**Rattus norvegicus Heparan-alpha-glucosaminide N-acetyltransferase (Hgsnat) [A0A8I6AE78]**

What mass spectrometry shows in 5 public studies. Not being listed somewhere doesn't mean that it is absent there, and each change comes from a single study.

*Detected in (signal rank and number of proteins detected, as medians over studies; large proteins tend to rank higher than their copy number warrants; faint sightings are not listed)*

* NR8383 cells: #2300 of 6000 (1 study)
* glomerulus: #2400 of 6200 (1 study)
* submandibular gland: #2200 of 4700 (1 study)
* kidney tubules: #2700 of 5900 (1 study)
* cardiomyocytes: #2600 of 4000 (1 study)
* bone marrow mesenchymal stromal cells: #4900 of 7300 (1 study)